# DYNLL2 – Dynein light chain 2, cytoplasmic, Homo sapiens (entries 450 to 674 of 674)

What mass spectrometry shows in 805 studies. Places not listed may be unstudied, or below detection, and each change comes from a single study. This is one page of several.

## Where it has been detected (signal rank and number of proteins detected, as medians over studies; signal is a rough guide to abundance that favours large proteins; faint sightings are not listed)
- HaCaT cells (Homo sapiens with Human alphaherpesvirus 1) [#3100 of 5800 (1 study)]
- TEX cells [#3400 of 6800 (1 study)]
- LM2 cells [#3600 of 7400 (1 study)]
- SW1463 cells [#3900 of 8600 (1 study)]
- umbilical vein endothelial cells [#3200 of 5900 (3 studies, 2700 to 3400)]
- testis [#3200 of 5700 (1 study)]
- SK-N-SH cells (Homo sapiens with Severe acute respiratory syndrome coronavirus 2) [#2900 of 4600 (1 study)]
- AMO-1 cells [#3100 of 5300 (1 study)]
- urothelial cells [#3700 of 7500 (1 study)]
- skin fibroblasts [#3100 of 5000 (4 studies, 1900 to 6100)]
- bone marrow mesenchymal stem cells [#2700 of 4000 (1 study)]
- HPAC cells [#3400 of 6100 (1 study)]
- RCC4 cells [#3500 of 6300 (1 study)]
- DKFZ-BT66 cells [#3400 of 5700 (1 study)]
- KYSE-270 cells [#4100 of 8300 (1 study)]
- embryoid bodies [#3800 of 7200 (1 study)]
- HK-2 cells (Homo sapiens with Severe acute respiratory syndrome coronavirus 2) [#3000 of 4300 (1 study)]
- head and neck squamous cell carcinoma tumor [#4300 of 9200 (1 study)]
- JeKo-1 cells [#3400 of 5500 (1 study)]
- kidney tubulointerstitium [#3800 of 6800 (1 study)]
- OV81.2 cells [#3900 of 7200 (1 study)]
- differentiated neural progenitor cells [#3600 of 5900 (1 study)]
- HFFF-TERT fibroblasts (Homo sapiens with human cytomegalovirus) [#3500 of 5800 (1 study)]
- HFFF2 cells [#3900 of 6700 (1 study)]
- DKFZ-BT40 cells [#3700 of 5600 (1 study)]
- BJ-5ta cells [#3900 of 6400 (1 study)]
- AsPC-1 cells [#4000 of 6700 (1 study)]
- EGI-1 cells [#3800 of 5800 (1 study)]
- liver endothelial cells [#4500 of 8400 (1 study)]
- A549 cells (Homo sapiens with Human adenovirus C serotype 5) [#3700 of 5600 (1 study)]
- Ewing sarcoma xenograft tumors (Homo sapiens with Mus musculus) [#3700 of 5600 (1 study)]
- hESC-derived organoids [#4200 of 7200 (1 study)]
- MDA-MB-231-LM2 cells [#3800 of 5600 (1 study)]
- HFFF2 cells (Homo sapiens with Human betaherpesvirus 5) [#4100 of 6800 (1 study)]
- breast [#3900 of 5900 (1 study)]
- Calu-3 cells [#4500 of 7400 (1 study)]
- cardiac endothelial cells [#4800 of 8400 (1 study)]
- MEL202 R625G-DEG cells [#4700 of 7900 (1 study)]
- breast tumor [#4300 of 6700 (1 study)]
- SK-MEL-2 cells [#4300 of 6600 (1 study)]
- kidney endothelial cells [#4900 of 8500 (1 study)]
- blood outgrowth endothelial cells [#4900 of 8300 (1 study)]
- A549 cells (Homo sapiens with Simian adenovirus Y25 with Severe acute respiratory syndrome coronavirus 2) [#4300 of 6400 (1 study)]
- placenta barrier model [#4500 of 7000 (1 study)]
- A-498 cells [#4600 of 7400 (1 study)]
- brain endothelial cells [#5000 of 8500 (1 study)]
- 1BR3-hTERT cells [#4700 of 7400 (1 study)]
- proximal tubular epithelial cells [#4400 of 6400 (1 study)]
- hTERT RPE-1 cells [#4900 of 7800 (2 studies, 4600 to 5100)]
- JJN-3 cells [#5100 of 8400 (1 study)]
- SNU-C5 cells [#5000 of 8000 (1 study)]
- A2780 cells [#4900 of 7600 (2 studies, 4500 to 5300)]
- SNU-C5 cells (Homo sapiens with Escherichia coli) [#5400 of 9100 (1 study)]
- lung endothelial cells [#5200 of 8500 (1 study)]
- HMy2.C1R cells [#5000 of 7700 (1 study)]
- mesenchymal stem cells [#5000 of 7500 (1 study)]
- Calu-3 cells (Homo sapiens with Severe acute respiratory syndrome coronavirus 2) [#5000 of 7400 (3 studies, 4400 to 5100)]
- aortic endothelial cells [#5400 of 8600 (1 study)]
- Ewing sarcoma cells [#5000 of 7300 (1 study)]
- MAST109 cells [#5700 of 8700 (1 study)]
- kidney tubular epithelial cells [#5800 of 9200 (1 study)]
- KCNR cells [#5800 of 8700 (1 study)]
- Mast97 cells [#5900 of 8700 (1 study)]
- NCI-H929 cells [#5800 of 8500 (1 study)]

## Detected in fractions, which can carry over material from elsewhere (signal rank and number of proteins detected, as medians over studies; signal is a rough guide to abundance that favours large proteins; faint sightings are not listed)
- U2OS cells, microtubule-enriched residue [#210 of 2800 (1 study)]
- substantia nigra, neuromelanin granules [#180 of 1800 (1 study)]
- 16HBE14o- cells, microvesicles [#320 of 3800 (1 study)]
- OVCAR-8 cells, cell surface [#210 of 1300 (1 study)]
- lung, soluble fraction [#310 of 2300 (1 study)]
- hippocampus, lysis buffer extract [#450 of 4300 (1 study)]
- frontal cortex, aggregate-depleted supernatant [#290 of 1500 (1 study)]
- IMR-90 cells, soluble fraction [#650 of 7100 (1 study)]
- neuroblastoma xenograft, plasma membrane [#530 of 4300 (1 study)]
- retina, lysis buffer extract [#570 of 4400 (1 study)]
- iPSC-derived motor neurons, synaptosomes [#500 of 3300 (1 study)]
- U2OS cells, chromatin [#500 of 3100 (1 study)]
- HPDE cells, culture medium [#400 of 2000 (1 study)]
- KE-37 cells, centrosomes [#500 of 3000 (1 study)]
- virions (Zaire ebolavirus with Homo sapiens) [#530 of 3300 (1 study)]
- HCT116 cells, culture medium [#450 of 2400 (2 studies, 440 to 460)]
- cerebral organoids, extracellular vesicles [#330 of 1300 (1 study)]
- retina, RIPA buffer extract [#630 of 4600 (1 study)]
- brain microvascular endothelial cells, extracellular vesicles [#370 of 1500 (1 study)]
- angular gyrus, sarkosyl-insoluble fraction [#830 of 7500 (1 study)]
- U2OS cells, mitochondria-enriched membranes [#610 of 3900 (1 study)]
- spinal cord, synaptoneurosomes [#730 of 5500 (1 study)]
- LoVo cells, culture medium [#480 of 2100 (1 study)]
- cerebral cortex, microvessels [#810 of 6100 (1 study)]
- U2OS cells, mitochondrial membranes [#700 of 3600 (1 study)]
- NCCIT cells, membranes [#690 of 3400 (1 study)]
- brain, sarkosyl-insoluble fraction [#610 of 2500 (1 study)]
- breast adipose tissue, extracellular vesicles [#580 of 2300 (1 study)]
- HCT116 cells, nucleus [#710 of 3100 (2 studies, 630 to 800)]
- hippocampus, RIPA buffer extract [#860 of 4200 (1 study)]
- naive pluripotent stem cells, chromatin [#1000 of 5600 (1 study)]
- 16HBE14o- cells, microvesicles (Homo sapiens with Mycobacteroides abscessus) [#920 of 4500 (1 study)]
- angular gyrus, Sarkosyl-soluble fraction [#910 of 4000 (1 study)]
- fetal cortex cerebroids, soluble ECM fraction [#760 of 2800 (1 study)]
- HEK293 cells, soluble fraction [#1200 of 4200 (1 study)]
- engineered vascular tissue, soluble extract [#1700 of 8100 (1 study)]

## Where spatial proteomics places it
- nucleus (UniProt gives cytoplasm and cytoskeleton) [Flp-In 293 cells, U2OS cells]

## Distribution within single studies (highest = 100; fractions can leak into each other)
- biliary tract cancer cell lines 100, prostate cancer cell lines 73, large intestine cancer cell lines 64, central nervous system cancer cell lines 61, down to bone cancer cell lines 34
- MCF7 cells 100, LCC2 cells 61, HCC1954 cells 61, HCC1937 cells 53, down to SK-BR-3 cells 33
- MCF7 cells 100, T47D cells 63, HCC1143 cells 57, HCC38 cells 55, down to MDA-MB-157 cells 40
- SK-MEL-3 cells 100, SK-MEL-1 cells 83, SH-4 cells 56, G-361 cells 45, down to RPMI-7951 cells 32
- COG-LL-394h cells 100, NALL-1 cells 97, ALL-SIL cells 86, COG-LL-402h cells 85, down to TANOUE cells 41
- COR-L24 cells 100, TT cells 70, SU.86.86 cells 64, KYSE-270 cells 35
- CAL-33 cells 100, SK-N-AS cells 81, Jurkat cells 65, HEK293T cells 43
- Huh7 cells 100, SNU-387 cells 97, SNU-182 cells 91, HuH-6 cells 88, down to HLF cells 25
- SW1990 cells 100, Panc 10.05 cells 93, HPAC cells 71, AsPC-1 cells 51, down to PANC-1 cells 24
- Huh7 cells 100, SNU-387 cells 96, SNU-182 cells 90, Huh-6 cells 88, down to HLF cells 25
- K562 cells 100, NOMO-1 cells 76, MOLM-16 cells 43

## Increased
- human A549 cells expressing doxycycline-induced V5-tagged proteins; IFNα (500 U/ml, 16 h) vs no IFNα, in V5-EGFP expressing cells: 1.6x (n=3)
- primary human brain astrocytes cultured from healthy cortical tissue; SARS-CoV-2 infection vs mock: 1.7x (n=3)
- human cerebral organoids derived from stem cells; day 25 vs day 0 of differentiation: 1.6x (n=4)
- human cerebral organoids derived from stem cells; day 43 vs day 0 of differentiation: 1.8x (n=4)
- human cerebral organoids derived from stem cells; day 70 vs day 0 of differentiation: 2.4x (n=4)
- human cerebral organoids derived from stem cells; day 120 vs day 0 of differentiation: 2.2x (n=4)
- human CHLA-25 Ewing sarcoma cells with doxycycline-inducible EWSR1-ERG shRNA; doxycycline-induced EWSR1-ERG knockdown vs untreated: 1.6x (n=3)
- 10-week cortical organoids differentiated from human induced pluripotent stem cells vs human induced pluripotent stem cells (UCLiOO017-A-1 line); cortical organoids (IDMA medium) vs undifferentiated iPSCs: 6.2x (n=3)
- embryoid bodies differentiated from human hi12 iPSCs vs human hi12 induced pluripotent stem cells; embryoid bodies vs iPSCs: 1.7x (n=3)
- embryoid bodies differentiated from human H9 embryonic stem cells vs human H9 embryonic stem cells; embryoid body differentiation vs undifferentiated stem cells: 1.6x (n=3)
- embryoid bodies differentiated from human HS980 embryonic stem cells vs human HS980 embryonic stem cells; embryoid body differentiation vs undifferentiated stem cells: 1.5x (n=3)
- FACS-sorted erythroid cells from in vitro differentiation of human CD34+ hematopoietic stem and progenitor cells; polychromatophilic stage vs late basophilic stage: 1.6x (n=4)
- human EW-3 Ewing sarcoma cells with doxycycline-inducible EWSR1-ERG shRNA; doxycycline-induced EWSR1-ERG knockdown vs untreated: 2.4x (n=3)
- human HEK293T cells; cysteine-free medium vs complete medium (24 h): 2.1x (n=4)
- 3D spheroids of primary human hepatocytes; two weeks vs one week in culture, untreated: 3.1x (n=3)
- human HMC3 microglial cells; narciclasine (24 h) vs DMSO: 2.1x (n=3)
- human HMC3 microglial cells; Torin2 (24 h) vs DMSO: 1.8x (n=3)
- proliferative early-passage human IMR90 lung fibroblasts; Inflachromene (5 days) vs untreated: 1.6x (n=3)
- human iPSC-derived NGN2-induced glial-free excitatory neurons (igNeurons) differentiated from iPSCs; 9 days of differentiation vs undifferentiated iPSCs: 3.7x (n=3)
- human iPSC-derived NGN2-induced glial-free excitatory neurons (igNeurons) differentiated from iPSCs; day 40 neurons vs undifferentiated iPSCs: 5.2x (n=3)
- human iPSC-derived cells carrying doxycycline-inducible NGN2, cultured feeder-free; day 7 of neuronal induction vs undifferentiated iPSCs: 3.7x (n=3)
- human iPSC-derived cells carrying doxycycline-inducible NGN2, cultured feeder-free; day 14 of neuronal induction vs undifferentiated iPSCs: 6x (n=3)
- left ventricular myocardial tissue of human adults; aortic valve stenosis vs mitral valve regurgitation: 2x (n=17)
- human LUHMES cells differentiated towards neurons in culture; day 15 of differentiation vs day 0, wild type: 7x (n=3)
- human MCF7 breast cancer cells; tamoxifen-resistant (TAMR) vs parental, both serum-starved and unstimulated: 1.8x (n=3)
- human MCF7 breast cancer cells; long-term estrogen-deprived (LTED) cells in their own estrogen-free medium vs parental cells in normal medium: 1.5x (n=3)
- human MDA-MB-231 triple-negative breast cancer cells; cisplatin-resistant vs cisplatin-sensitive: 1.5x (n=3)
- human MDA-MB-231 breast cancer cells; palbociclib (7 days) vs DMSO, serum-free medium for the last 24 h: 1.4x (n=3)
- serum-free culture medium of human MDA-MB-231 breast cancer cells; palbociclib (7 days) vs DMSO: 2.3x (n=3)
- human iPSC-derived patterned motor neurons; differentiation time point 10 vs time point 1: 2.3x (n=2)
- iPSC-derived neural stem cells from human donors; 3D neurosphere culture vs 2D monolayer culture: 1.7x (n=5)
- 3D neural stem cell spheroids derived from human SBAD2 iPSCs by neural induction vs human SBAD2 induced pluripotent stem cells; day 21 neural stem cells vs day 0 iPSCs: 2.3x (n=5)
- human PaTu-8902 pancreatic cancer cells; 500 nM brequinar (7 days) vs DMSO: 1.4x (n=3)
- human PaTu-8902 pancreatic cancer cells; 5 uM brequinar (7 days) vs DMSO: 2x (n=3)
- human PaTu-8988T pancreatic cancer cells; 5 uM brequinar (24 h) vs DMSO: 1.4x (n=3)
- human RD-ES Ewing sarcoma cells with doxycycline-inducible EWSR1-FLI1 shRNA; doxycycline-induced EWSR1-FLI1 knockdown vs untreated: 1.7x (n=3)
- human ReNcell neural stem cells differentiated into neurons; day 3 vs day 0 of neuronal induction, 3D culture: 1.3x (n=2)
- human SH-SY5Y neuroblastoma cells; differentiated vs undifferentiated, wild type: 2.1x (n=3)
- human SH-SY5Y neuroblastoma cells; retinoic acid in 3% FBS for 6 days vs undifferentiated: 1.8x (n=3)
- human SH-SY5Y neuroblastoma cells; retinoic acid then retinoic acid plus TPA in 3% FBS for 6 days vs undifferentiated: 1.6x (n=3)
- human SK-ES-1 Ewing sarcoma cells with doxycycline-inducible EWSR1-FLI1 shRNA; doxycycline-induced EWSR1-FLI1 knockdown vs untreated: 1.5x (n=3)
- formalin-fixed paraffin-embedded soft tissue sarcoma tumours from patients; leiomyosarcoma vs undifferentiated pleomorphic sarcoma: 1.6x (n=10)
- human pluripotent stem cells differentiating into cerebral organoids; 4 days vs 0 min of differentiation: 1.9x (n=4)
- human pluripotent stem cells differentiating into cerebral organoids; 8 days vs 0 min of differentiation: 2x (n=4)
- human SUM159 breast cancer cells; MZ1-resistant vs parental: 2.2x (n=4)
- human U1 promonocytic cells latently infected with HIV-1; DON vs untreated: 1.4x (n=3)
- human U1 promonocytic cells latently infected with HIV-1; DON plus prostratin vs untreated: 1.3x (n=3)
- human U937 promonocytic cells; DON vs untreated: 1.3x (n=3)
- human VCaP prostate cancer cells after 2 days in hormone-deprived medium; 1 nM R1881 for 14 h vs DMSO: 2.8x (n=3)

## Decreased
- extracellular vesicles isolated from human amniotic fluid; term vs second trimester gestation: 1.7x (n=6)
- primary B cells isolated from human peripheral blood and cultured; EBV infection (2 days) vs uninfected: 1.5x (n=3)
- primary B cells isolated from human peripheral blood and cultured; EBV infection (4 days) vs uninfected: 1.8x (n=3)
- primary B cells isolated from human peripheral blood and cultured; EBV infection (7 days) vs uninfected: 1.9x (n=3)
- primary B cells isolated from human peripheral blood and cultured; EBV infection (14 days) vs uninfected: 2.1x (n=3)
- primary B cells isolated from human peripheral blood and cultured; EBV infection (28 days) vs uninfected: 2.6x (n=3)
- brain microvessels isolated from post-mortem human cortex; development group (neonates and infants) vs children and adults: 1.8x (n=10)
- human CHLA-10 Ewing sarcoma cells with doxycycline-inducible EWSR1-FLI1 shRNA; doxycycline-induced EWSR1-FLI1 knockdown vs untreated: 1.6x (n=3)
- primary chronic lymphocytic leukemia B cells from peripheral blood of patients, cultured ex vivo; 96 h after BCR stimulation vs before stimulation: 1.9x (n=6)
- primary normal human epidermal keratinocytes (NHEK) expanded in culture; UVA irradiation (7 days) vs unirradiated: quantified only in control 7 d (n=3)
- human HT-1080 fibrosarcoma cells; miR-940 overexpression vs control pre-miR transfection: 1.5x (n=4)
- human HT-29 colorectal adenocarcinoma cells; 50 µM mitragynine (24 h) vs DMSO vehicle: 1.8x (n=5)
- human induced pluripotent stem cells 201B7 vs human dermal fibroblasts HDF1388 in culture; iPSC 201B7 vs parental dermal fibroblasts: 2.3x (n=3)
- human iPSC-derived cardiomyocytes; day 60 vs day 5 of maturation, cTnC D65A mutant: 5.4x (n=3)
- human Ff-I01 iPSCs differentiated into hepatocyte-like cells in 2D culture; day 17 of differentiation vs day 0 iPSCs: 1.5x (n=2)
- human Ff-I01 iPSCs differentiated into hepatocyte-like cells in 2D culture; day 21 of differentiation vs day 0 iPSCs: 1.5x (n=3)
- iPSC-derived kidney organoids at day 25 of differentiation; hypoxia (1% O2, 48 h) then 5-day normoxic recovery vs normoxia at day 25: 1.7x (n=4)
- human MCF-7 breast cancer cells FACS-sorted from 3D spheroids; co-culture with neural progenitor cells vs spheroids alone: 2.2x (n=4)
- primary human myotubes differentiated in culture from skeletal muscle myoblasts in serum-free medium; IGF1 supplementation vs none, day 3 of differentiation: 2.3x (n=4)
- human induced pluripotent stem cell-derived retinal pigment epithelium monolayers; 48 h after enzymatic dissociation vs undissociated monolayer: 1.4x (n=3)
- full-thickness skin biopsies from leg wounds of healthy older adults; 2 days after wounding vs 1 day after wounding: 1.3x (n=14)
- human UM-Chor1 chordoma cells expressing Cas9; TBXT-inhibiting DARPin D4 vs control DARPin E3_5, both with non-targeting sgRNA: 1.6x (n=3)
- human UM-Chor1 chordoma cells expressing Cas9; TBXT-inhibiting DARPin D4 vs control DARPin E3_5, both with IGFBP3 knockout: 1.6x (n=3)

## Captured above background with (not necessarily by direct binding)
- streptavidin pull-downs of biotinylated proteins from human AD-293 cells transiently expressing BirA* fusions, grown with biotin; BirA*-TLK2 pull-down vs BirA* alone: 5.1x (n=9)
- anti-FLAG pull-downs from human BT-12 atypical teratoid rhabdoid tumor cells; 3xFLAG-AMBRA1 pull-down vs 3xFLAG alone, both with pevonedistat: 10x (n=5)
- anti-FLAG pull-downs from human BT-16 atypical teratoid rhabdoid tumor cells; 3xFLAG-AMBRA1 pull-down vs 3xFLAG alone: 13x (n=5)
- anti-FLAG pull-downs from human BT-16 atypical teratoid rhabdoid tumor cells; 3xFLAG-AMBRA1 pull-down vs 3xFLAG alone, both with pevonedistat: 8.9x (n=5)
- anti-FLAG pull-downs from human CHLA-06 atypical teratoid rhabdoid tumor cells; 3xFLAG-AMBRA1 pull-down vs 3xFLAG alone: quantified only in CHLA06 AMBRA1 (n=5)
- anti-FLAG pull-downs from human CHLA-06 atypical teratoid rhabdoid tumor cells; 3xFLAG-AMBRA1 pull-down vs 3xFLAG alone, both with pevonedistat: 7.2x (n=5)
- anti-FLAG pull-downs from human CHLA-266 atypical teratoid rhabdoid tumor cells; 3xFLAG-AMBRA1 pull-down vs 3xFLAG alone: 4.2x (n=5)
- anti-FLAG pull-downs from human CHLA-266 atypical teratoid rhabdoid tumor cells; 3xFLAG-AMBRA1 pull-down vs 3xFLAG alone, both with pevonedistat: 10x (n=5)
- Sid-bait resin pull-downs from human cultured cells; Sid bait pull-down vs resin without bait, untreated cells: quantified only in untreated, Sid (n=3)
- Sid-bait resin pull-downs from human cultured cells; Sid bait pull-down vs resin without bait, monensin-treated cells: quantified only in monensin, Sid (n=3)
- streptavidin pull-downs from human cells expressing miniTurbo-OPTN-GFP; biotin labeling vs no biotin, both after bafilomycin A1 pretreatment: 10x (n=4)
- chromatin immunoprecipitates from doxycycline-induced human H9-TCF7L1 embryonic stem cells; anti-FLAG (FLAG-TCF7L1) pull-down vs IgG control: 5.5x (n=3)
- anti-IGF2BP3 or control IgG immunoprecipitates from human HCT116 cells; anti-IGF2BP3 pull-down vs control IgG, DMSO vehicle: quantified only in IGF2BP3 DMSO (n=3)
- anti-IGF2BP3 or control IgG immunoprecipitates from human HCT116 cells; anti-IGF2BP3 pull-down vs control IgG, tunicamycin: quantified only in IGF2BP3 tunicamycin (n=3)
- anti-IGF2BP3 or control IgG immunoprecipitates from human HCT116 cells; anti-IGF2BP3 pull-down with RNase wash vs control IgG, DMSO vehicle: quantified only in IGF2BP3 DMSO RNase (n=3)
- Sec61b pull-downs from human HEK293 cells; wild-type Sec61b pull-down vs control pull-down: quantified only in Sec61b WT (n=2)
- Sec61b pull-downs from human HEK293 cells; wild-type Sec61b pull-down with ER stress-inducing drug vs control pull-down: quantified only in Sec61b WT + drug (n=2)
- tandem affinity purifications from human HEK Flp-In cells; INTS13 C-terminal deletion pull-down vs GFP control, normal growth: quantified only in INTS13 normal (n=4)
- human 293T cells expressing APEX2 alone or APEX2-tagged ER exit site components; APEX2-SEC12 vs APEX2 alone, in parental cells: 2.7x (n=4)
- human 293T cells expressing APEX2 alone or APEX2-tagged ER exit site components; APEX2-SEC13 vs APEX2 alone, in parental cells: 4x (n=4)
- human 293T cells expressing APEX2 alone or APEX2-tagged ER exit site components; APEX2-SEC23B vs APEX2 alone, in parental cells: 2.7x (n=4)
- human 293T cells expressing APEX2 alone or APEX2-tagged ER exit site components; APEX2-SEC24A vs APEX2 alone, in parental cells: 3x (n=4); this study has 3 more such comparisons
- Strep/FLAG-tag pull-downs from human HEK293T cells; LCA5 pull-down vs RAF1 control pull-down, in Cas9 control cells: 38x (n=4)
- Strep/FLAG-tag pull-downs from human HEK293T cells; LCA5 pull-down vs RAF1 control pull-down, in TTC30B knockout cells: 43x (n=4)
- Strep/FLAG-tag pull-downs from human HEK293T cells; LCA5 pull-down vs RAF1 control pull-down, in TTC30A/B double knockout cells: 55x (n=4)
- streptavidin pull-downs from human hTERT RPE-1 cells after biotin labelling; BirA*-OPTN pull-down vs BirA* alone: quantified only in BirA*-OPTN (n=3)
- immunoprecipitates from human induced pluripotent stem cells; anti-G9a pull-down vs control IgG pull-down: quantified only in G9a IP (n=3, technical repeats)
- centrosome-bait immunoprecipitates from iPSC-derived human neural stem cells (day 15); CDK5RAP2 pull-down vs no-antibody control, both nocodazole-treated: quantified only in CDK5RAP2 nocodazole (n=4)
- centrosome-bait immunoprecipitates from iPSC-derived human neurons (day 40); CDK5RAP2 pull-down vs no-antibody control: quantified only in CDK5RAP2 (n=4)
- anti-GFP pull-downs from nuclear extracts of human K562 cells; GFP-LSD1 pull-down vs control pull-down: 44x (n=3)
- streptavidin pull-downs of biotinylated proteins from human MRC-5/hTERT lung fibroblasts expressing TurboID fusions; STAT1-TurboID vs TurboID-GFP, both with IFN-α2 for 20 min: quantified only in STAT1 20 min (n=3)
- anti-GFP pull-downs from human hTERT-RPE1 WDR34-knockout cells stably expressing GFP-tagged proteins; GFP-WDR34 full-length pull-down vs GFP alone: 13x (n=2)
- anti-GFP pull-downs from human hTERT-RPE1 WDR34-knockout cells stably expressing GFP-tagged proteins; GFP-WDR34-Q158* pull-down vs GFP alone: 4.6x (n=2)
- GFP-trap pull-downs from human RPE1 WDR34-knockout cells stably expressing GFP-tagged proteins, after DSP cross-linking; GFP-WDR34 wild type pull-down vs GFP alone: 10x (n=3)
- GFP-Trap pull-downs from human RPE1 WDR34 knockout cells stably expressing GFP-tagged proteins; GFP-WDR34 wild type pull-down vs GFP alone: 20x (n=2)
- immunoprecipitates from human U2OS cells; MCL1 pull-down vs control IgG, in control siRNA cells: 2.3x (n=3)
- immunoprecipitates from human U2OS cells; MCL1 pull-down vs control IgG, in HUWE1 siRNA cells: 3.8x (n=3)

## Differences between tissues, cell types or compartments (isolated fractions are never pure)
- Homo sapiens foreskin fibroblasts; nuclear vs cytoplasmic fraction, mock-infected: 3.3x higher (n=3)
- Homo sapiens; hSYN1::dTomato+ neurons vs SOX2::EGFP+ progenitors at day 40: 1.3x higher (n=3)
- Homo sapiens; hSYN1::dTomato+ neurons vs SOX2::EGFP+ progenitors at day 120: 1.4x higher (n=3)
- Homo sapiens; fibroblast-like synoviocytes vs mesenchymal stromal cells: 1.7x higher (n=5)